# Small molecules in cerebrospinal fluid of untreated alkaptonuria model mice (Hgd-/- BALB/c), positive ion mode

Cerebrospinal fluid was drawn from the cisterna magna of BALB/c mice lacking homogentisate 1,2-dioxygenase (Hgd). This enzyme breaks down homogentisic acid in the tyrosine degradation pathway, and its loss models the human disease alkaptonuria. These mice received no nitisinone, the drug that blocks the upstream enzyme 4-hydroxyphenylpyruvate dioxygenase. Metabolites were identified by matching accurate mass and retention time to a reference library, measured in positive ion mode.

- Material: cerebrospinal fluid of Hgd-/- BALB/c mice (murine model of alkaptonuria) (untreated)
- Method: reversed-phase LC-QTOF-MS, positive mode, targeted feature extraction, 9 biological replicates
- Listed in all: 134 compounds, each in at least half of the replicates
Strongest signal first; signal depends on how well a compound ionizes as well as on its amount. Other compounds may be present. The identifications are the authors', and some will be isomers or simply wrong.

Creatine; Hypoxanthine; Glutamine; Nicotinamide; Cytidine; Pantothenic acid; Adenine; Inosine; Carnitine; Cytosine; Methionine; Phenylalanine; Leucine; Urocanic acid; Proline; Fucose; N-Acetylneuraminic acid; Pyroglutamic acid; Creatinine; Arginine.
Sorbose; Spermidine; Uridine; Isoleucine; Valine; Tyrosine; myo-Inositol; Deoxyguanosine; Adenosine; N-Acetylaspartic acid; Tryptophan; Pyridoxamine; N-Acetylgalactosamine or N-Acetylglucosamine or N-Acetylmannosamine; Mannosamine; Glucosamine; Trigonelline; Chenodeoxycholic acid; AMP; N-Acetylasparagine; Isocitric acid.
Taurine; Lysine; Xanthine; Arabitol or Ribitol or Xylitol; Alanine; Sarcosine; N-Acetylalanine; Methyl N-(2-methylbutyryl)glycine; Ribose; Lyxose; Xylose; 2-Methylglutaric acid; Adipic acid; 3-Methylglutaric acid; 3,4-Dihydroxyphenylacetic acid; Sorbitol; Mannitol; Galactitol; Glycerol phosphate; Glycerol 2-phosphate.
O-Acetylserine; 3-Methyladenine; Phosphocreatine; Threonine or Homoserine; Allothreonine; N-Acetylserine; Citrulline; Guanine; 3,4-Dihydroxybenzoic acid; Deoxycytidine; Erythritol; Anserine; Thymidine; Suberic acid; Glucosamine 6-phosphate; 2-Deoxyribose; 3-Ureidopropionic acid; 3-Amino-4-hydroxybenzoic acid; Histidine; Uracil.
N-Acetylglutamic acid; N-Acetylmethionine or 5-Hydroxyindoleacetic acid; Pipecolic acid; Epinephrine; Petroselinic acid; Oleic acid; Salsolinol; Aspartic acid; 3-Hydroxy-3-methylglutaric acid; 10-Hydroxydecanoic acid; Glucose 6-phosphate or Glucose 1-phosphate or Mannose 6-phosphate; N6,N6,N6-Trimethyllysine; 4-Acetamidobutanoic acid; Pimelic acid; Serine; 5'-Methylthioadenosine; 3-Aminoisobutyric acid; 2-Aminoisobutyric acid; Aminobutyric acid; 1-Methylhistidine.
4-Hydroxyphenylglycine; 3-Methoxy-4-hydroxyphenylethylene glycol; Octopamine; Xanthosine; Ketoleucine; S-Adenosylhomocysteine; Malic acid; Mandelic acid; Diaminopimelic acid; N-Methylhistamine; N-Methyl-D-aspartic acid; Xanthurenic acid; Phosphoethanolamine; Ornithine; Hippuric acid; dUMP; Maleamic acid; Ethylmalonic acid; Thiamine monophosphate; Asparagine.
4-Pyridoxic acid; IMP; N-Formylmethionine; Riboflavin; 12-Hydroxydodecanoic acid; 1-Methyladenosine; Ribose 5-phosphate; S-Adenosylmethionine; Glutamyltyrosine; Cortexolone; Corticosterone; MG 14:0; Methylglutaric acid; N-Acetyltyrosine.

Creatine leads the list, followed by hypoxanthine and glutamine, with the purines adenine and inosine also ranking high, all established CSF constituents; glutamine reflects the astrocytic glutamate–glutamine cycle. Isomers with the same mass and similar retention, such as the hexose alcohols or the pentoses, cannot be fully told apart by this method.